# Protein RER1 (RER1) in Chlorocebus sabaeus

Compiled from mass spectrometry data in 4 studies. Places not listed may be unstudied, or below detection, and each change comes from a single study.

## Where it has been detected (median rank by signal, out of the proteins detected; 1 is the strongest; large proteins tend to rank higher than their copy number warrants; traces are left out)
- COS-7 cells: rank 1800 of 7900 (1 study)
- Vero E6 cells: rank 1600 of 5100 (2 studies, 1000 to 2300)
- Vero E6 cells (Chlorocebus sabaeus with Severe acute respiratory syndrome coronavirus 2): rank 1700 of 5300 (2 studies, 950 to 2500)